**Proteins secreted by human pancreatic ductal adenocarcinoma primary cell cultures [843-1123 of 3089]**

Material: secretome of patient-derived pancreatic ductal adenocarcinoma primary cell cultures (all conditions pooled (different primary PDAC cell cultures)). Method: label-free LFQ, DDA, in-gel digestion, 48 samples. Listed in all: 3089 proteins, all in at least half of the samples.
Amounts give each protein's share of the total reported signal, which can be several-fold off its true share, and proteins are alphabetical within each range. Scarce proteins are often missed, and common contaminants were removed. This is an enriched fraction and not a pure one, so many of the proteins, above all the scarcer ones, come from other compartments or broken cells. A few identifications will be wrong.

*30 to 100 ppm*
- ABCF1 (ATP-binding cassette sub-family F member 1) | usual location: cytoplasm and nucleus
- ABRACL (Costars family protein ABRACL)
- ADGRG6 (Adhesion G-protein coupled receptor G6) | usual location: cell membrane
- ADI1 (Acireductone dioxygenase) | usual location: cytoplasm and nucleus
- AHSA1 (Activator of 90 kDa heat shock protein ATPase homolog 1) | usual location: cytoplasm and cytosol
- AK3 (GTP:AMP phosphotransferase AK3, mitochondrial) | usual location: mitochondrion
- ALDH3A1 (Aldehyde dehydrogenase, dimeric NADP-preferring) | usual location: cytoplasm
- ALDH7A1 (Alpha-aminoadipic semialdehyde dehydrogenase) | usual location: cytoplasm and cytosol
- ANP32E (Acidic leucine-rich nuclear phosphoprotein 32 family member E) | usual location: cytoplasm and nucleus
- AP2A2 (AP-2 complex subunit alpha-2) | usual location: cell membrane and membrane
- API5 (Apoptosis inhibitor 5) | usual location: nucleus and cytoplasm
- AREG (Amphiregulin) | usual location: membrane
- ARPC5 (Actin-related protein 2/3 complex subunit 5) | usual location: cytoplasm and cytoskeleton
- ATP1A1 (Sodium/potassium-transporting ATPase subunit alpha-1) | usual location: cell membrane and basolateral cell membrane
- ATP6V1A (V-type proton ATPase catalytic subunit A) | usual location: cytoplasm and cytosol
- ATRN (Attractin) | usual location: cell membrane and secreted
- BASP1 (Brain acid soluble protein 1) | usual location: cell membrane and cell projection
- BCAM (Basal cell adhesion molecule) | usual location: cell membrane
- BCCIP (BRCA2 and CDKN1A-interacting protein) | usual location: nucleus and cytoplasm
- BCLAF1 (Bcl-2-associated transcription factor 1) | usual location: cytoplasm and nucleus
- BIN1 (Myc box-dependent-interacting protein 1) | usual location: nucleus and cytoplasm
- BIRC6 (Dual E2 ubiquitin-conjugating enzyme/E3 ubiquitin-protein ligase BIRC6) | usual location: Golgi and endosome
- BUB3 (Mitotic checkpoint protein BUB3) | usual location: nucleus and chromosome
- CA13 (Carbonic anhydrase 13)
- CA2 (Carbonic anhydrase 2) | usual location: cytoplasm and cell membrane
- CAD (Multifunctional protein CAD) | usual location: cytoplasm and nucleus
- CALD1 (Caldesmon) | usual location: cytoplasm and cytoskeleton
- CANX (Calnexin) | usual location: endoplasmic reticulum and mitochondrion
- CAPN1 (Calpain-1 catalytic subunit) | usual location: cytoplasm and cell membrane
- CARHSP1 (Calcium-regulated heat-stable protein 1) | usual location: cytoplasm and p-body
- CAT (Catalase) | usual location: peroxisome
- CAVIN1 (Caveolae-associated protein 1) | usual location: membrane and caveola
- CCDC124 (Coiled-coil domain-containing protein 124) | usual location: cytoplasm and cytoskeleton
- CD55 (Complement decay-accelerating factor) | usual location: cell membrane and secreted
- CHID1 (Chitinase domain-containing protein 1) | usual location: secreted and lysosome
- CHMP4B (Charged multivesicular body protein 4b) | usual location: cytoplasm and cytosol
- CIRBP (Cold-inducible RNA-binding protein) | usual location: nucleus and nucleoplasm
- CLASP2 (CLIP-associating protein 2) | usual location: cytoplasm and cytoskeleton
- CLCC1 (Chloride channel CLIC-like protein 1) | usual location: endoplasmic reticulum
- CLTA (Clathrin light chain A) | usual location: cytoplasmic vesicle membrane and membrane
- CNN3 (Calponin-3)
- COL12A1 (Collagen alpha-1(XII) chain) | usual location: secreted and extracellular space
- COMT (Catechol O-methyltransferase) | usual location: cytoplasm and cell membrane
- COPB1 (Coatomer subunit beta) | usual location: cytoplasm and Golgi
- COPS2 (COP9 signalosome complex subunit 2) | usual location: cytoplasm and nucleus
- COPS3 (COP9 signalosome complex subunit 3) | usual location: cytoplasm and nucleus
- COPS4 (COP9 signalosome complex subunit 4) | usual location: cytoplasm and nucleus
- CORO1B (Coronin-1B) | usual location: cytoplasm and cytoskeleton
- CPOX (Oxygen-dependent coproporphyrinogen-III oxidase, mitochondrial) | usual location: mitochondrion
- CREG1 (Protein CREG1) | usual location: secreted
- CRIM1 (Cysteine-rich motor neuron 1 protein) | usual location: secreted and cell membrane
- CRIP1 (Cysteine-rich protein 1)
- CRIP2 (Cysteine-rich protein 2)
- CRK (Adapter molecule crk) | usual location: cytoplasm and cell membrane
- CST6 (Cystatin-M) | usual location: secreted
- DBN1 (Drebrin) | usual location: cytoplasm and cell projection
- DBNL (Drebrin-like protein) | usual location: cytoplasm and cytoskeleton
- DCPS (m7GpppX diphosphatase) | usual location: cytoplasm and nucleus
- DCTD (Deoxycytidylate deaminase)
- DCTN1 (Dynactin subunit 1) | usual location: cytoplasm and cytoskeleton
- DENR (Density-regulated protein) | usual location: cytoplasm
- DHX15 (ATP-dependent RNA helicase DHX15) | usual location: nucleus and nucleolus
- DHX9 (ATP-dependent RNA helicase A) | usual location: nucleus and nucleoplasm
- DMAP1 (DNA methyltransferase 1-associated protein 1) | usual location: nucleus and cytoplasm
- DNAJC9 (DnaJ homolog subfamily C member 9) | usual location: nucleus and cytoplasm
- DUT (Deoxyuridine 5'-triphosphate nucleotidohydrolase, mitochondrial) | usual location: nucleus and mitochondrion
- DYNC1I2 (Cytoplasmic dynein 1 intermediate chain 2) | usual location: cytoplasm and cytoskeleton
- DYNLRB1 (Dynein light chain roadblock-type 1) | usual location: cytoplasm and cytoskeleton
- ECH1 (Delta(3,5)-Delta(2,4)-dienoyl-CoA isomerase, mitochondrial) | usual location: mitochondrion and peroxisome
- ECI1 (Enoyl-CoA delta isomerase 1, mitochondrial) | usual location: mitochondrion
- EHD1 (EH domain-containing protein 1) | usual location: recycling endosome membrane and early endosome membrane
- EIF2A (Eukaryotic translation initiation factor 2A)
- EIF3E (Eukaryotic translation initiation factor 3 subunit E) | usual location: cytoplasm and nucleus
- EIF3F (Eukaryotic translation initiation factor 3 subunit F) | usual location: cytoplasm
- EIF3K (Eukaryotic translation initiation factor 3 subunit K) | usual location: nucleus and cytoplasm
- EIF3L (Eukaryotic translation initiation factor 3 subunit L) | usual location: cytoplasm
- EIF4E (Eukaryotic translation initiation factor 4E) | usual location: cytoplasm and p-body
- EIF5 (Eukaryotic translation initiation factor 5) | usual location: cytoplasm
- ELAVL1 (ELAV-like protein 1) | usual location: cytoplasm and nucleus
- EML4 (Echinoderm microtubule-associated protein-like 4) | usual location: cytoplasm and cytoskeleton
- ENO2 (Gamma-enolase) | usual location: cytoplasm and cell membrane
- ENSA (Alpha-endosulfine) | usual location: cytoplasm
- EPB41L2 (Band 4.1-like protein 2) | usual location: cytoplasm and cytoskeleton
- EPCAM (Epithelial cell adhesion molecule) | usual location: lateral cell membrane and cell junction
- EPDR1 (Mammalian ependymin-related protein 1) | usual location: lysosome and secreted
- ERO1A (ERO1-like protein alpha) | usual location: endoplasmic reticulum and Golgi
- EVPL (Envoplakin) | usual location: cell junction and desmosome
- FAT1 (Protocadherin Fat 1) | usual location: cell membrane and nucleus
- FKBP2 (Peptidyl-prolyl cis-trans isomerase FKBP2) | usual location: endoplasmic reticulum
- FKBP9 (Peptidyl-prolyl cis-trans isomerase FKBP9) | usual location: endoplasmic reticulum
- FLRT3 (Leucine-rich repeat transmembrane protein FLRT3) | usual location: cell membrane and presynaptic cell membrane
- FUS (RNA-binding protein FUS) | usual location: nucleus
- GATD3 (Glutamine amidotransferase-like class 1 domain-containing protein 3, mitochondrial) | usual location: mitochondrion
- GLA (Alpha-galactosidase A) | usual location: lysosome
- GLB1 (Beta-galactosidase) | usual location: lysosome and cytoplasm
- GLG1 (Golgi apparatus protein 1) | usual location: Golgi and cytoplasm
- GM2A (Ganglioside GM2 activator) | usual location: lysosome
- GPKOW (G-patch domain and KOW motifs-containing protein) | usual location: nucleus
- GPRC5A (Retinoic acid-induced protein 3) | usual location: cell membrane and cytoplasmic vesicle membrane
- GRB2 (Growth factor receptor-bound protein 2) | usual location: nucleus and cytoplasm
- GRPEL1 (GrpE protein homolog 1, mitochondrial) | usual location: mitochondrion
- H1-5 (Histone H1.5) | usual location: nucleus and chromosome
- HDGFL3 (Hepatoma-derived growth factor-related protein 3) | usual location: nucleus
- HDLBP (Vigilin) | usual location: cytoplasm and nucleus
- HIBADH (3-hydroxyisobutyrate dehydrogenase, mitochondrial) | usual location: mitochondrion
- HLA-A (HLA class I histocompatibility antigen, A alpha chain) | usual location: cell membrane and endoplasmic reticulum
- HSBP1 (Heat shock factor-binding protein 1) | usual location: nucleus
- HSPA13 (Heat shock 70 kDa protein 13) | usual location: microsome and endoplasmic reticulum
- HUWE1 (E3 ubiquitin-protein ligase HUWE1) | usual location: cytoplasm and nucleus
- HYPK (Huntingtin-interacting protein K) | usual location: nucleus and cytoplasm
- IARS1 (Isoleucine--tRNA ligase, cytoplasmic) | usual location: cytoplasm and cytosol
- IDE (Insulin-degrading enzyme) | usual location: cytoplasm and cytosol
- IFT25 (Intraflagellar transport protein 25 homolog) | usual location: cell projection and cilium
- IGF2R (Cation-independent mannose-6-phosphate receptor) | usual location: Golgi and endosome membrane
- IGFBP6 (Insulin-like growth factor-binding protein 6) | usual location: secreted
- IPO7 (Importin-7) | usual location: cytoplasm and nucleus
- ITGA6 (Integrin alpha-6) | usual location: cell membrane
- ITGB4 (Integrin beta-4) | usual location: cell membrane and cell junction
- ITPA (Inosine triphosphate pyrophosphatase) | usual location: cytoplasm
- JUP (Junction plakoglobin) | usual location: cell junction and adherens junction
- KHSRP (Far upstream element-binding protein 2) | usual location: nucleus and cytoplasm
- KLK6 (Kallikrein-6) | usual location: secreted and nucleus
- LANCL1 (Glutathione S-transferase LANCL1) | usual location: cytoplasm and cell membrane
- LFNG (Beta-1,3-N-acetylglucosaminyltransferase lunatic fringe) | usual location: Golgi
- LIMA1 (LIM domain and actin-binding protein 1) | usual location: cytoplasm and cell junction
- LUC7L2 (Putative RNA-binding protein Luc7-like 2) | usual location: nucleus and nucleoplasm
- LYPLA1 (Acyl-protein thioesterase 1) | usual location: cytoplasm and cell membrane
- MACF1 (Microtubule-actin cross-linking factor 1, isoforms 1/2/3/4/5) | usual location: cytoplasm and cytoskeleton
- MAN2B1 (Lysosomal alpha-mannosidase) | usual location: lysosome
- MANBA (Beta-mannosidase) | usual location: lysosome
- MAP2K1 (Dual specificity mitogen-activated protein kinase kinase 1) | usual location: cytoplasm and cytoskeleton
- MAPK1 (Mitogen-activated protein kinase 1) | usual location: cytoplasm and cytoskeleton
- MAPK9 (Mitogen-activated protein kinase 9) | usual location: cytoplasm and nucleus
- MARCKS (Myristoylated alanine-rich C-kinase substrate) | usual location: cell membrane and cytoplasm
- MATR3 (Matrin-3) | usual location: nucleus
- MCM6 (DNA replication licensing factor MCM6) | usual location: nucleus and chromosome
- MCTS1 (Malignant T-cell-amplified sequence 1) | usual location: cytoplasm
- MELTF (Melanotransferrin) | usual location: cell membrane
- MEMO1 (Protein MEMO1)
- MESD (LRP chaperone MESD) | usual location: endoplasmic reticulum
- METAP1 (Methionine aminopeptidase 1) | usual location: cytoplasm
- METAP2 (Methionine aminopeptidase 2) | usual location: cytoplasm
- MKI67 (Proliferation marker protein Ki-67) | usual location: chromosome and nucleus
- MTAP (S-methyl-5'-thioadenosine phosphorylase) | usual location: cytoplasm and nucleus
- MUC1 (Mucin-1) | usual location: apical cell membrane and secreted
- MVD (Diphosphomevalonate decarboxylase) | usual location: cytoplasm
- MVP (Major vault protein) | usual location: cytoplasm and nucleus
- MYG1 (MYG1 exonuclease) | usual location: nucleus and nucleoplasm
- NADSYN1 (Glutamine-dependent NAD(+) synthetase)
- NAGA (Alpha-N-acetylgalactosaminidase) | usual location: lysosome
- NAPA (Alpha-soluble NSF attachment protein) | usual location: cell membrane
- NENF (Neudesin) | usual location: secreted and extracellular space
- NLN (Neurolysin, mitochondrial) | usual location: mitochondrion and cytoplasm
- NMT1 (Glycylpeptide N-tetradecanoyltransferase 1) | usual location: cytoplasm and cytosol
- NPLOC4 (Nuclear protein localization protein 4 homolog) | usual location: cytoplasm and cytosol
- NQO2 (Ribosyldihydronicotinamide dehydrogenase [quinone]) | usual location: cytoplasm
- NRDC (Nardilysin) | usual location: mitochondrion and cell projection
- NT5DC1 (5'-nucleotidase domain-containing protein 1)
- OSTF1 (Osteoclast-stimulating factor 1) | usual location: cytoplasm
- PABPN1 (Polyadenylate-binding protein 2) | usual location: nucleus and cytoplasm
- PACSIN2 (Protein kinase C and casein kinase substrate in neurons protein 2) | usual location: cytoplasm and cytoskeleton
- PAFAH1B3 (Platelet-activating factor acetylhydrolase IB subunit alpha1) | usual location: cytoplasm
- PAK2 (Serine/threonine-protein kinase PAK 2) | usual location: cytoplasm and nucleus
- PAM (Peptidyl-glycine alpha-amidating monooxygenase) | usual location: cytoplasmic vesicle and secretory vesicle membrane
- PBDC1 (Protein PBDC1)
- PCDH1 (Protocadherin-1) | usual location: cell junction and cell membrane
- PCNP (PEST proteolytic signal-containing nuclear protein) | usual location: nucleus
- PFDN1 (Prefoldin subunit 1)
- PFDN4 (Prefoldin subunit 4) | usual location: nucleus and cytoplasm
- PFKP (ATP-dependent 6-phosphofructokinase, platelet type) | usual location: cytoplasm
- PGP (Glycerol-3-phosphate phosphatase)
- PIR (Pirin) | usual location: nucleus and cytoplasm
- PLIN3 (Perilipin-3) | usual location: lipid droplet and endosome membrane
- PLOD2 (Procollagen-lysine,2-oxoglutarate 5-dioxygenase 2) | usual location: rough endoplasmic reticulum membrane
- PLPBP (Pyridoxal phosphate homeostasis protein)
- PLS1 (Plastin-1) | usual location: cytoplasm and cell projection
- PPA2 (Inorganic pyrophosphatase 2, mitochondrial) | usual location: mitochondrion
- PPIC (Peptidyl-prolyl cis-trans isomerase C) | usual location: cytoplasm
- PPIH (Peptidyl-prolyl cis-trans isomerase H) | usual location: nucleus and cytoplasm
- PPIL1 (Peptidyl-prolyl cis-trans isomerase-like 1) | usual location: nucleus
- PPP1R12A (Protein phosphatase 1 regulatory subunit 12A) | usual location: cytoplasm and cytoskeleton
- PPP1R14B (Protein phosphatase 1 regulatory subunit 14B) | usual location: cytoplasm
- PPP1R2/PPP1R2B (Protein phosphatase inhibitor 2)
- PRMT5 (Protein arginine N-methyltransferase 5) | usual location: cytoplasm and nucleus
- PRSS22 (Brain-specific serine protease 4) | usual location: secreted
- PRSS8 (Prostasin) | usual location: cell membrane and secreted
- PSMC2 (26S proteasome regulatory subunit 7) | usual location: cytoplasm
- PSMD10 (26S proteasome non-ATPase regulatory subunit 10) | usual location: cytoplasm and nucleus
- PSMD13 (26S proteasome non-ATPase regulatory subunit 13)
- PSMD4 (26S proteasome non-ATPase regulatory subunit 4)
- PSMD9 (26S proteasome non-ATPase regulatory subunit 9)
- PSME3 (Proteasome activator complex subunit 3) | usual location: nucleus and cytoplasm
- PTK7 (Inactive tyrosine-protein kinase 7) | usual location: membrane and cell junction
- PTPN11 (Tyrosine-protein phosphatase non-receptor type 11) | usual location: cytoplasm and nucleus
- PTPRF (Receptor-type tyrosine-protein phosphatase F) | usual location: membrane
- PUDP (Pseudouridine-5'-phosphatase)
- PYM1 (Partner of Y14 and mago) | usual location: cytoplasm and nucleus
- RAB5C (Ras-related protein Rab-5C) | usual location: cell membrane and early endosome membrane
- RANBP2 (E3 SUMO-protein ligase RanBP2) | usual location: nucleus and nuclear pore complex
- RANGAP1 (Ran GTPase-activating protein 1) | usual location: cytoplasm and nucleus
- RBX1 (E3 ubiquitin-protein ligase RBX1) | usual location: cytoplasm and nucleus
- RCC1 (Regulator of chromosome condensation) | usual location: nucleus and chromosome
- RCN2 (Reticulocalbin-2) | usual location: endoplasmic reticulum
- RNASE4 (Ribonuclease 4) | usual location: secreted
- RPL11 (Large ribosomal subunit protein uL5) | usual location: nucleus and nucleolus
- RPL13 (Large ribosomal subunit protein eL13) | usual location: cytoplasm
- RPL18 (Large ribosomal subunit protein eL18) | usual location: cytoplasm and cytosol
- RPL23 (Large ribosomal subunit protein uL14) | usual location: cytoplasm
- RPL24 (Large ribosomal subunit protein eL24) | usual location: cytoplasm
- RPL26 (Large ribosomal subunit protein uL24) | usual location: cytoplasm
- RPL27 (Large ribosomal subunit protein eL27) | usual location: cytoplasm and cytosol
- RPL29 (Large ribosomal subunit protein eL29) | usual location: cytoplasm
- RPL30 (Large ribosomal subunit protein eL30) | usual location: cytoplasm
- RPL31 (Large ribosomal subunit protein eL31) | usual location: cytoplasm
- RPL7 (Large ribosomal subunit protein uL30) | usual location: cytoplasm
- RPL9 (Large ribosomal subunit protein uL6) | usual location: cytoplasm
- RPS11 (Small ribosomal subunit protein uS17) | usual location: cytoplasm and nucleus
- RPS15A (Small ribosomal subunit protein uS8) | usual location: cytoplasm and nucleus
- RPS23 (Small ribosomal subunit protein uS12) | usual location: cytoplasm and cytosol
- RPS24 (Small ribosomal subunit protein eS24) | usual location: cytoplasm and nucleus
- RPS25 (Small ribosomal subunit protein eS25) | usual location: cytoplasm
- RPS6 (Small ribosomal subunit protein eS6) | usual location: cytoplasm and nucleus
- RSU1 (Ras suppressor protein 1)
- RTCB (RNA-splicing ligase RtcB homolog) | usual location: nucleus and cytoplasm
- S100A14 (Protein S100-A14) | usual location: cytoplasm
- S100A9 (Protein S100-A9) | usual location: secreted and cytoplasm
- SARNP (SAP domain-containing ribonucleoprotein) | usual location: nucleus
- SBDS (Ribosome maturation protein SBDS) | usual location: cytoplasm and nucleus
- SCP2 (Sterol carrier protein 2) | usual location: peroxisome and cytoplasm
- SDF2 (Stromal cell-derived factor 2) | usual location: secreted
- SEC13 (Protein SEC13 homolog) | usual location: cytoplasmic vesicle and copii-coated vesicle membrane
- SEC23A (Protein transport protein Sec23A) | usual location: cytoplasmic vesicle and copii-coated vesicle membrane
- SELENBP1 (Methanethiol oxidase) | usual location: nucleus and cytoplasm
- SEMA4B (Semaphorin-4B) | usual location: membrane
- SERPINE2 (Glia-derived nexin) | usual location: secreted and extracellular space
- SF3A2 (Splicing factor 3A subunit 2) | usual location: nucleus
- SF3B4 (Splicing factor 3B subunit 4) | usual location: nucleus
- SHMT2 (Serine hydroxymethyltransferase, mitochondrial) | usual location: mitochondrion and cytoplasm
- SLK (STE20-like serine/threonine-protein kinase) | usual location: cytoplasm
- SNCG (Gamma-synuclein) | usual location: cytoplasm and perinuclear region
- SPAG9 (C-Jun-amino-terminal kinase-interacting protein 4) | usual location: cytoplasm and perinuclear region
- SPINT2 (Kunitz-type protease inhibitor 2) | usual location: cell membrane and cytoplasm
- SPOCK2 (Testican-2) | usual location: secreted and extracellular space
- SRP14 (Signal recognition particle 14 kDa protein) | usual location: cytoplasm
- SRSF3 (Serine/arginine-rich splicing factor 3) | usual location: nucleus and cytoplasm
- ST14 (Suppressor of tumorigenicity 14 protein) | usual location: membrane
- STK24 (Serine/threonine-protein kinase 24) | usual location: cytoplasm and nucleus
- SUMF1 (Formylglycine-generating enzyme) | usual location: endoplasmic reticulum
- SYNE1 (Nesprin-1) | usual location: nucleus and cytoplasm
- SYNRG (Synergin gamma) | usual location: cytoplasm and Golgi
- TACSTD2 (Tumor-associated calcium signal transducer 2) | usual location: membrane
- TBCB (Tubulin-folding cofactor B) | usual location: cytoplasm and cytoskeleton
- TBL1XR1 (F-box-like/WD repeat-containing protein TBL1XR1) | usual location: nucleus
- TES (Testin) | usual location: cytoplasm and cell junction
- TFG (Protein TFG) | usual location: endoplasmic reticulum
- TIMM8A (Mitochondrial import inner membrane translocase subunit Tim8 A) | usual location: mitochondrion
- TKFC (Triokinase/FMN cyclase)
- TMPRSS2 (Transmembrane protease serine 2) | usual location: cell membrane and secreted
- TPD52 (Tumor protein D52)
- TUBA1C (Tubulin alpha-1C chain) | usual location: cytoplasm and cytoskeleton
- TUBB4A (Tubulin beta-4A chain) | usual location: cytoplasm and cytoskeleton
- TWF2 (Twinfilin-2) | usual location: cytoplasm and cytoskeleton
- TWSG1 (Twisted gastrulation protein homolog 1) | usual location: secreted
- UBA3 (NEDD8-activating enzyme E1 catalytic subunit)
- UBE2K (Ubiquitin-conjugating enzyme E2 K) | usual location: cytoplasm
- UBE2N/UBE2NL (Ubiquitin-conjugating enzyme E2 N) | usual location: nucleus and cytoplasm
- UBE2V1 (Ubiquitin-conjugating enzyme E2 variant 1) | usual location: nucleus
- UBTF (Nucleolar transcription factor 1) | usual location: nucleus and nucleolus
- UGGT1 (UDP-glucose:glycoprotein glucosyltransferase 1) | usual location: endoplasmic reticulum
- USO1 (General vesicular transport factor p115) | usual location: cytoplasm and cytosol
- UTRN (Utrophin) | usual location: postsynaptic cell membrane and cytoplasm
- VAPB (Vesicle-associated membrane protein-associated protein B/C) | usual location: endoplasmic reticulum
- VAT1 (Synaptic vesicle membrane protein VAT-1 homolog) | usual location: cytoplasm and mitochondrion
- VBP1 (Prefoldin subunit 3) | usual location: cytoplasm and nucleus
- VCPIP1 (Deubiquitinating protein VCPIP1) | usual location: nucleus and cytoplasm
- VPS26A (Vacuolar protein sorting-associated protein 26A) | usual location: cytoplasm and endosome membrane
- WDR12 (Ribosome biogenesis protein WDR12) | usual location: nucleus and nucleolus
- YBX3 (Y-box-binding protein 3) | usual location: cytoplasm and nucleus
- ZC3H6 (Zinc finger CCCH domain-containing protein 6)
- ZPR1 (Zinc finger protein ZPR1) | usual location: nucleus and nucleolus
- ZYX (Zyxin) | usual location: cytoplasm and cytoskeleton